# Proteins near TurboID-tagged IFNAR1 in human MRC-5/hTERT fibroblasts after 60 min of IFN-α2 [1-153 of 307]

IFNAR1 pairs with IFNAR2 to form the receptor for type I interferons and signals through the associated kinase TYK2. Here, hTERT-immortalised lung fibroblasts expressed IFNAR1 fused to TurboID, a promiscuous biotin ligase. They were stimulated with IFN-α2 for one hour, with biotin present for the final 15 min. Streptavidin-captured proteins were compared with those labelled by a Lyn11-GFP-TurboID plasma-membrane control.

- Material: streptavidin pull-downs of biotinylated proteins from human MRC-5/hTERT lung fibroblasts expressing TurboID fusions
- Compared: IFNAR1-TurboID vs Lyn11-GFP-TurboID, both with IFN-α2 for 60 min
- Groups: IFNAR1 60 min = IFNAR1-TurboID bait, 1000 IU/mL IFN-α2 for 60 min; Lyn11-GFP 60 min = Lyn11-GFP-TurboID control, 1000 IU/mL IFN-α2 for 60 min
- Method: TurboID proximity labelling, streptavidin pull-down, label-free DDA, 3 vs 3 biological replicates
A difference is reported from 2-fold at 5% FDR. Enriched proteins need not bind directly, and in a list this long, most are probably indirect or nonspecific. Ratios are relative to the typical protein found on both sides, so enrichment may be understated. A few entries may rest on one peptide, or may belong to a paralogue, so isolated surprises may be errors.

Of 851 proteins compared, 307 were enriched.

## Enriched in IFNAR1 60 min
SEC24B (Protein transport protein Sec24B): 94-fold, 3/3 agree; MON2 (Protein MON2 homolog): 67-fold, 3/3 agree; LBR (Delta(14)-sterol reductase LBR): 67-fold, 3/3 agree; RBM14 (RNA-binding protein 14): 62-fold, 3/3 agree; NES (Nestin): 56-fold, 3/3 agree; SEC16A (Protein transport protein Sec16A): 44-fold, 3/3 agree; SRPRA (Signal recognition particle receptor subunit alpha): 41-fold, 3/3 agree; GOLGA3 (Golgin subfamily A member 3): 37-fold, 3/3 agree; COG1 (Conserved oligomeric Golgi complex subunit 1): 37-fold, 3/3 agree; SRPRB (Signal recognition particle receptor subunit beta): 33-fold, 3/3 agree; FKBP15 (FK506-binding protein 15): 32-fold, 3/3 agree; AP4E1 (AP-4 complex subunit epsilon-1): 32-fold, 3/3 agree; SEC22B (Vesicle-trafficking protein SEC22b): 30-fold, 3/3 agree.
TRIP11 (Thyroid receptor-interacting protein 11): 29-fold, 3/3 agree; GORASP2 (Golgi reassembly-stacking protein 2): 28-fold, 3/3 agree; APPL2 (DCC-interacting protein 13-beta): 26-fold, 3/3 agree; STAM (Signal transducing adapter molecule 1): 26-fold, 3/3 agree; BMP2K (BMP-2-inducible protein kinase): 25-fold, 3/3 agree; WASHC5 (WASH complex subunit 5): 23-fold, 3/3 agree; RALGAPB (Ral GTPase-activating protein subunit beta): 23-fold, 3/3 agree; PIK3C2A (Phosphatidylinositol 4-phosphate 3-kinase C2 domain-containing subunit alpha): 21-fold, 3/3 agree; FLOT2 (Flotillin-2): 20-fold, 3/3 agree; ABCE1 (ATP-binding cassette sub-family E member 1): 19-fold, 2/2 agree; ITSN2 (Intersectin-2): 19-fold, 3/3 agree; WASHC4 (WASH complex subunit 4): 17-fold, 3/3 agree; H2AC11 (Histone H2A type 1): 17-fold, 3/3 agree.
FSCN1 (Fascin): 15-fold, 3/3 agree; PC (Pyruvate carboxylase, mitochondrial): 15-fold, 3/3 agree; COL3A1 (Collagen alpha-1(III) chain): 15-fold, 3/3 agree; PFN1 (Profilin-1): 14-fold, 3/3 agree; BLTP3B (Bridge-like lipid transfer protein family member 3B): 14-fold, 3/3 agree; APPL1 (DCC-interacting protein 13-alpha): 14-fold, 3/3 agree; BET1L (BET1-like protein): 14-fold, 3/3 agree; RPL32 (Large ribosomal subunit protein eL32): 14-fold, 3/3 agree; ATP5F1B (ATP synthase F(1) complex subunit beta, mitochondrial): 14-fold, 3/3 agree; PDIA6 (Protein disulfide-isomerase A6): 13-fold, 3/3 agree; PPIA (Peptidyl-prolyl cis-trans isomerase A): 13-fold, 3/3 agree; RPL23A (Large ribosomal subunit protein uL23): 13-fold, 3/3 agree; CLIC4 (Chloride intracellular channel protein 4): 13-fold, 3/3 agree.
KPNB1 (Importin subunit beta-1): 12-fold, 3/3 agree; LTBP1 (Latent-transforming growth factor beta-binding protein 1): 12-fold, 3/3 agree; COL1A1 (Collagen alpha-1(I) chain): 11-fold, 3/3 agree; RTN4 (Reticulon-4): 11-fold, 3/3 agree; RPS26 (Small ribosomal subunit protein eS26): 11-fold, 3/3 agree; H4C1 (Histone H4): 10-fold, 3/3 agree; ACACA (Acetyl-CoA carboxylase 1): 10-fold, 3/3 agree; AFTPH (Aftiphilin): 10-fold, 3/3 agree; IGF2BP3 (Insulin-like growth factor 2 mRNA-binding protein 3): 10-fold, 3/3 agree; RELCH (RAB11-binding protein RELCH): 9.9-fold, 3/3 agree; AGFG1 (Arf-GAP domain and FG repeat-containing protein 1): 9.6-fold, 3/3 agree; SEC23A (Protein transport protein Sec23A): 9.5-fold, 3/3 agree; PDHA1 (Pyruvate dehydrogenase E1 component subunit alpha, somatic form, mitochondrial): 8.8-fold, 3/3 agree.
WASHC2A (WASH complex subunit 2A): 8.1-fold, 3/3 agree; HSP90AB1 (Heat shock protein HSP 90-beta): 8-fold, 3/3 agree; RAP1B (Ras-related protein Rap-1b): 7.9-fold, 3/3 agree; ATP7A (Copper-transporting ATPase 1): 7.6-fold, 3/3 agree; COL1A2 (Collagen alpha-2(I) chain): 7.5-fold, 3/3 agree; VAPA (Vesicle-associated membrane protein-associated protein A): 7.4-fold, 3/3 agree; RALGAPA1 (Ral GTPase-activating protein subunit alpha-1): 7.1-fold, 3/3 agree; ZFYVE9 (Zinc finger FYVE domain-containing protein 9): 6.9-fold, 3/3 agree; ALDH18A1 (Delta-1-pyrroline-5-carboxylate synthase): 6.8-fold, 3/3 agree; RPS16 (Small ribosomal subunit protein uS9): 6.7-fold, 3/3 agree; DNAJC13 (DnaJ homolog subfamily C member 13): 6.7-fold, 3/3 agree; HNRNPU (Heterogeneous nuclear ribonucleoprotein U): 6.6-fold, 3/3 agree; STIM1 (Stromal interaction molecule 1): 6.6-fold, 3/3 agree.
ATP9A (Probable phospholipid-transporting ATPase IIA): 6.5-fold, 3/3 agree; STAT1 (Signal transducer and activator of transcription 1-alpha/beta): 6.2-fold, 2/2 agree; RAB11FIP1 (Rab11 family-interacting protein 1): 6-fold, 3/3 agree; SRP54 (Signal recognition particle subunit SRP54): 6-fold, 3/3 agree; H2BC14 (Histone H2B type 1-M): 5.9-fold, 3/3 agree; TGM2 (Protein-glutamine gamma-glutamyltransferase 2): 5.9-fold, 3/3 agree; ESYT1 (Extended synaptotagmin-1): 5.8-fold, 3/3 agree; KIF5B (Kinesin-1 heavy chain): 5.8-fold, 3/3 agree; DEPDC7 (DEP domain-containing protein 7): 5.7-fold, 3/3 agree; RAB11FIP5 (Rab11 family-interacting protein 5): 5.7-fold, 3/3 agree; TMF1 (TATA element modulatory factor): 5.7-fold, 3/3 agree.

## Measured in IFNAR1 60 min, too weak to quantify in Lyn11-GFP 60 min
IFNAR1 (Interferon alpha/beta receptor 1): 3/3 replicates; UGGT1 (UDP-glucose:glycoprotein glucosyltransferase 1): 3/3 replicates; ARFGEF1 (Brefeldin A-inhibited guanine nucleotide-exchange protein 1): 3/3 replicates; BAG2 (BAG family molecular chaperone regulator 2): 3/3 replicates; RRBP1 (Ribosome-binding protein 1): 3/3 replicates; RENBP (N-acylglucosamine 2-epimerase): 3/3 replicates; ERLIN2 (Erlin-2): 3/3 replicates; ERO1A (ERO1-like protein alpha): 3/3 replicates.
PRDX4 (Peroxiredoxin-4): 3/3 replicates; TMTC3 (Protein O-mannosyl-transferase TMTC3): 3/3 replicates; GOLGB1 (Golgin subfamily B member 1): 3/3 replicates; FKBP7 (Peptidyl-prolyl cis-trans isomerase FKBP7): 3/3 replicates; MIA3 (Transport and Golgi organization protein 1 homolog): 3/3 replicates; BCAP31 (B-cell receptor-associated protein 31): 3/3 replicates; GANAB (Neutral alpha-glucosidase AB): 3/3 replicates; MTDH (Protein LYRIC): 3/3 replicates.
HSP90B1 (Endoplasmin): 3/3 replicates; LRBA (Lipopolysaccharide-responsive and beige-like anchor protein): 3/3 replicates; UGGT2 (UDP-glucose:glycoprotein glucosyltransferase 2): 3/3 replicates; PDXDC1 (Pyridoxal-dependent decarboxylase domain-containing protein 1): 3/3 replicates; PIGO (GPI ethanolamine phosphate transferase 3, catalytic subunit): 3/3 replicates; STAM2 (Signal transducing adapter molecule 2): 3/3 replicates; TMPO (Lamina-associated polypeptide 2, isoforms beta/gamma): 3/3 replicates; RABL6 (Rab-like protein 6): 3/3 replicates.
VPS8 (Vacuolar protein sorting-associated protein 8 homolog): 3/3 replicates; LMAN2L (VIP36-like protein): 3/3 replicates; SYNE3 (Nesprin-3): 3/3 replicates; SEC23IP (SEC23-interacting protein): 3/3 replicates; P3H2 (Prolyl 3-hydroxylase 2): 3/3 replicates; AP4B1 (AP-4 complex subunit beta-1): 3/3 replicates; WASHC2C (WASH complex subunit 2C): 3/3 replicates; PDIA3 (Protein disulfide-isomerase A3): 3/3 replicates.
KTN1 (Kinectin): 3/3 replicates; MVP (Major vault protein): 3/3 replicates; ERLEC1 (Endoplasmic reticulum lectin 1): 3/3 replicates; FNDC3A (Fibronectin type-III domain-containing protein 3A): 3/3 replicates; SLC30A6 (Zinc transporter 6): 3/3 replicates; SUN1 (SUN domain-containing protein 1): 3/3 replicates; GBF1 (Golgi-specific brefeldin A-resistance guanine nucleotide exchange factor 1): 3/3 replicates; CLIC1 (Chloride intracellular channel protein 1): 3/3 replicates.
STBD1 (Starch-binding domain-containing protein 1): 3/3 replicates; WDR1 (WD repeat-containing protein 1): 3/3 replicates; PTPN1 (Tyrosine-protein phosphatase non-receptor type 1): 3/3 replicates; USP8 (Ubiquitin carboxyl-terminal hydrolase 8): 3/3 replicates; TACC1 (Transforming acidic coiled-coil-containing protein 1): 3/3 replicates; LAMB2 (Laminin subunit beta-2): 3/3 replicates; CISD2 (CDGSH iron-sulfur domain-containing protein 2): 3/3 replicates; BICD1 (Protein bicaudal D homolog 1): 3/3 replicates.
STX5 (Syntaxin-5): 3/3 replicates; CLCC1 (Chloride channel CLIC-like protein 1): 3/3 replicates; MIA2 (Melanoma inhibitory activity protein 2): 3/3 replicates; ERLIN1 (Erlin-1): 3/3 replicates; CTHRC1 (Collagen triple helix repeat-containing protein 1): 3/3 replicates; CANX (Calnexin): 3/3 replicates; RAB3GAP2 (Rab3 GTPase-activating protein non-catalytic subunit): 3/3 replicates; SMAP2 (Stromal membrane-associated protein 2): 3/3 replicates.
SEL1L (Protein sel-1 homolog 1): 3/3 replicates; WFS1 (Wolframin): 3/3 replicates; RPLP0 (Large ribosomal subunit protein uL10): 3/3 replicates; CLU (Clusterin): 3/3 replicates; GNB2 (Guanine nucleotide-binding protein G(I)/G(S)/G(T) subunit beta-2): 3/3 replicates; COL18A1 (Collagen alpha-1(XVIII) chain): 3/3 replicates; RPL35 (Large ribosomal subunit protein uL29): 3/3 replicates; CALR (Calreticulin): 3/3 replicates.
ANXA6 (Annexin A6): 3/3 replicates; VAPB (Vesicle-associated membrane protein-associated protein B/C): 3/3 replicates; GOLGA2 (Golgin subfamily A member 2): 3/3 replicates; P4HA1 (Prolyl 4-hydroxylase subunit alpha-1): 3/3 replicates; CYB5A (Cytochrome b5): 3/3 replicates; CACNG6 (Voltage-dependent calcium channel gamma-6 subunit): 3/3 replicates; OS9 (Protein OS-9): 3/3 replicates; IRAG1 (Inositol 1,4,5-triphosphate receptor associated 1): 3/3 replicates.
SLC30A5 (Proton-coupled zinc antiporter SLC30A5): 3/3 replicates; COL5A1 (Collagen alpha-1(V) chain): 3/3 replicates; RHOC (Rho-related GTP-binding protein RhoC): 3/3 replicates; HOOK3 (Protein Hook homolog 3): 3/3 replicates; EEF1D (Elongation factor 1-delta): 3/3 replicates.

Golgi and vesicle-transport proteins lead the list, including SEC24B, SEC16A, MON2, COG1, GOLGA3, GOLGB1, TRIP11 and AP4E1. The list also contains the endocytic and endosomal factors STAM, WASHC5, ITSN2 and flotillin-2. This pattern fits a receptor that is both trafficked through the secretory pathway and internalised after ligand binding.